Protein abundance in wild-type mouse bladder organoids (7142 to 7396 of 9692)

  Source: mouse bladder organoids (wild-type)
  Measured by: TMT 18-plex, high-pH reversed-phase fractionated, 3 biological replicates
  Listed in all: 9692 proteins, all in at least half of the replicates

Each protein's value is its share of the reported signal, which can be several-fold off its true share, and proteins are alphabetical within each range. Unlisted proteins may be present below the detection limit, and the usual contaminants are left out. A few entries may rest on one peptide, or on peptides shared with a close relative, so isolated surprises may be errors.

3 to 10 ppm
  1700003H04Rik [E9PXM2]
  2310022A10Rik [A0A0R4J2B5]
  Acbd4 [E9Q289]
  Accs [A2AIG8]
  Actmap [J3QPC3]
  Adamts1 [P97857]
  Add2 [Q9QYB8]
  Agpat1 [O35083]
  Agtpbp1 [Q641K1]
  Akirin2 [B1AXD8]
  Alx1 [A0A1W2P8B9]
  Ankrd13d [Q6PD24]
  Ankrd46 [Q8BTZ5]
  Aqp4 [A0A5F8MQ17]
  Arl4c [P61208]
  Arsk [Q9D2L1]
  Atxn7l3 [A2AWT3]
  B3galt4 [Q9Z0F0]
  Bcl7c [A0A0U1RNX8]
  Bcor [Q8CGN4]
  Bdnf [H9H9S8]
  Bloc1s6 [Q9R0C0]
  Cadm4 [Q8R464]
  Camkmt [Q3U2J5]
  Camlg [P49070]
  Ccdc92 [Q8VDN4]
  Ccnc [Q3UXL9]
  Ccne1 [Q61457]
  Cd99l2 [A2AP74]
  Cdca3 [D3Z3H6]
  Cdkn1c [P49919]
  Cep135 [Q6P5D4]
  Cep97 [Q9CZ62]
  Cfap410 [Q8C6G1]
  Chst15 [Q91XQ5]
  Ciao2b [F8WHV1]
  Cibar1 [Q8BP22]
  Clic5 [A0A668KLB7]
  Clspn [Q80YR7]
  Cmtm4 [Q8CJ61]
  Cmtr2 [Q8BWQ4]
  Cntrl [E9Q9E7]
  Cop1 [Q9R1A8]
  Cpa4 [Q6P8K8]
  Crcp [O35427]
  Ctse [D3Z6T3]
  Dcaf4 [Q99LF7]
  Dcbld2 [Q91ZV3]
  Dennd4a [E9Q8V6]
  Dnah14 [A0A140LIJ4]
  Dot1l [Q6XZL8]
  Dync2i2 [Q5U4F6]
  E2f3 [O35261]
  Edem1 [Q925U4]
  Edil3 [O35474]
  Elovl1 [Q9JLJ5]
  Endov [Q8C9A2]
  Entpd4 [Q9DBT4]
  Entpd6 [Q3U0P5]
  Epha4 [Q03137]
  Ephb4 [Q8C8K1]
  Ephx3 [A0A0R4J127]
  Esr1 [P19785]
  Etfrf1 [Q91V16]
  Exd2 [Q8VEG4]
  Fam102b [E9Q4R1]
  Fam118a [Q91YN1]
  Fam185a [Q7TPD2]
  Fam241a [Q9CZL2]
  Fam3a [I7HLV5]
  Fam89a [Q14BJ1]
  Fastkd1 [Q6DI86]
  Fchsd1 [Q6PFY1]
  Ferry3 [Q91YN0]
  Fez2 [A0A3Q4EH67]
  Fhod3 [Q76LL6]
  Frmd4b [Q920B0]
  Galm [Q8K157]
  Gbp2 [Q9Z0E6]
  Ggt6 [Q6PDE7]
  Gls2 [Q571F8]
  Gm973 [E9Q295]
  Gnai1 [B2RSH2]
  Gnptg [Q6S5C2]
  Gpc1 [Q9QZF2]
  Gper1 [Q8BMP4]
  Grik4 [Q8BMF5]
  Gse1 [Q3U3C9]
  Gtpbp2 [Q3UJK4]
  H2-T23 [P06339]
  Hdac8 [Q8VH37]
  Hddc3 [Q9D114]
  Hebp1 [Q9R257]
  Higd1a [A0A1L1ST61]
  Hmgxb4 [Q80Y32]
  Hpdl [Q8K248]
  Ice2 [Q3UZ18]
  Idnk [Q8R0J8]
  Ifrd1 [E9PVS0]
  Igsf9 [Q05BQ1]
  Il1rap [E9Q6I2]
  Immp1l [Q9CQU8]
  Ins1 [P01325]
  Ip6k1 [Q6PD10]
  Kalrn [B1B1A7]
  Kansl2 [Q8BQR4]
  Kctd12 [A0A0R4J2B2]
  Kdm6b [Q5NCY0]
  Kiaa1328 [Q6NZK5]
  Klhl2 [Q8JZP3]
  Lamtor2 [Q9JHS3]
  Lcp1 [Q61233]
  Letmd1 [Q924L1]
  Lsm3 [P62311]
  Lysmd2 [G3X915]
  Maml3 [D4QGC2]
  Manea [Q6NXH2]
  Mapk12 [O08911]
  Mapk8ip3 [E9Q6E0]
  Mast3 [A0A1D5RM97]
  Mbtps1 [Q9WTZ2]
  Mcee [Q9D1I5]
  Mcm10 [Q0VBD2]
  Mcph1 [Q7TT79]
  Mettl9 [Q9EPL4]
  Mex3c [Q05A36]
  Mgme1 [Q9CXC3]
  Mief2 [Q5NCS9]
  Mkrn1 [F6S742]
  Msl1 [Q6PDM1]
  Msl2 [Q69ZF8]
  Mtfmt [Q9D799]
  Mul1 [Q8VCM5]
  Mus81 [Q91ZJ0]
  Myo7a [P97479]
  Naip2 [Q9QUK4]
  Ndor1 [A2AI05]
  Nfkbie [O54910]
  Nherf2 [Q9JHL1]
  Nme6 [O88425]
  Nphp3 [H9KV07]
  Nprl3 [A7M7S2]
  Nradd [Q8CJ26]
  Orc6 [Q66JV6]
  Osbpl10 [S4R1M9]
  Otub2 [Q9CQX0]
  Paxx [Q8K0Y7]
  Pcgf6 [Q99NA9]
  Pde6d [O55057]
  Pdrg1 [P59048]
  Pet117 [P0DJF2]
  Pex11g [Q6P6M5]
  Phf21b [Q8C966]
  Phka1 [A2AI89]
  Phyh [O35386]
  Pias2 [G3UWE3]
  Pibf1 [E9Q6K3]
  Piga [Q64323]
  Pigm [Q8C2R7]
  Plpp5 [A0A1B0GQW4]
  Polm [Q5NCI3]
  Ppcdc [A0A1L1SQ67]
  Ppp1r35 [Q9D8C8]
  Prrg4 [Q8BGN6]
  Ptprr [Q62132]
  Pycr1 [Q922W5]
  Q9CRW3 (UPF0538 protein C2orf76 homolog)
  Q9D2X8 (Uncharacterized protein C8orf76 homolog)
  Q9D9H8 (Mitochondrial protein C2orf69 homolog)
  Rab20 [P35295]
  Rev3l [Q61493]
  Rft1 [Q8C3B8]
  Rin3 [P59729]
  Ripk4 [Q9ERK0]
  Rit1 [E9Q672]
  Rnf141 [H3BJB4]
  Rnf6 [Q9DBU5]
  Rxylt1 [Q8VDX6]
  Sdhaf3 [Q8BQU3]
  Selenoi [Q80TA1]
  Selenon [D3Z2R5]
  Serinc5 [Q8BHJ6]
  Serpinb6b [O08804]
  Setd5 [Q5XJV7]
  Sft2d3 [Q9CSV6]
  Sipa1 [E9Q0Y4]
  Slc23a2 [Q9EPR4]
  Slc29a2 [Q61672]
  Slc29a3 [Q99P65]
  Slc37a1 [Q8R070]
  Slc66a2 [Q80XM9]
  Snrnp35 [Q9D384]
  Sphk1 [B1AT87]
  Spns1 [D3YTR6]
  sp[11]
  St3gal1 [P54751]
  Sugp2 [Q8CH09]
  Syk [P48025]
  Tacc1 [Q6Y685]
  Tada1 [Q99LM9]
  Tektl1 [Q9D4K7]
  Timm22 [Q9CQ85]
  Tinagl1 [Q99JR5]
  Tle1 [Q5SQA4]
  Tlr3 [Q99MB1]
  Tm7sf2 [Q71KT5]
  Tmc4 [F8VQ45]
  Tmco3 [Q8BH01]
  Tmed1 [Q3V009]
  Tmem126b [Q9D1R1]
  Tmem147 [Q9CQG6]
  Tmem154 [Q8C4Q9]
  Tmem201 [A2A8U2]
  Tmem256 [F6YWB5]
  Tmem38b [Q9DAV9]
  Tmem41a [Q9D8U2]
  Tmem94 [A0A668KL57]
  Tmem97 [Q8VD00]
  Tmtc4 [Q8BG19]
  Tpcn1 [Q9EQJ0]
  Tpst1 [O70281]
  Trim47 [Q8C0E3]
  Trim59 [Q922Y2]
  Tspan9 [A0A0J9YTS4]
  Ttc7b [A0A1Y7VL44]
  Ttn [E9Q8K5]
  Tubb4a [Q9D6F9]
  Tusc2 [Q9WVF8]
  Ubald1 [Q6P3B2]
  Ugcg [O88693]
  Ugt1a6b [K9J7B2]
  Unc13d [B2RUP2]
  Upf3a [Q3ULJ3]
  Upk2 [P38575]
  Usf1 [Q61069]
  Vrk3 [Q8K3G5]
  Xpa [Q8K2X7]
  Xpr1 [D3Z2B4]
  Ybx2 [B2RUF0]
  Yipf1 [A2A8S2]
  Yipf6 [B1AV66]
  Yju2b [Q9D516]
  Zbed5 [D3Z5B1]
  Zbtb40 [Q6PCS8]
  Zbtb41 [Q811F1]
  Zfp141 [G3UY09]
  Zfp358 [E9Q8M1]
  Zfp511 [A0A1B0GSJ9]
  Zfp53 [Q9Z117]
  Zfp959 [Q91VM8]
  Zhx1 [P70121]
  Znf131 [Q8K3J5]
  Znf335 [A2A5K6]
  Znf574 [Q8BY46]
  Znf655 [Q9CZP3]